## septin-9 (XP_005653913.2), Sus scrofa

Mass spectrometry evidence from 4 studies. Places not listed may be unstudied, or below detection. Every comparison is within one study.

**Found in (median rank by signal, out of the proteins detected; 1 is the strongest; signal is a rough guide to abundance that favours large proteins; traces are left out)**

- muscle satellite cells; no. 490 of 2700 (1 study)
- maxillary alveolar bone; no. 250 of 430 (1 study)
- mandibular alveolar bone; no. 250 of 400 (1 study)
- skeletal muscle; no. 1000 of 2100 (1 study)

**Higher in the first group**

- DMD exon 52 deletion vs wild type, younger than 1 week [skeletal muscle of domestic pigs]: 3.6x (n=4)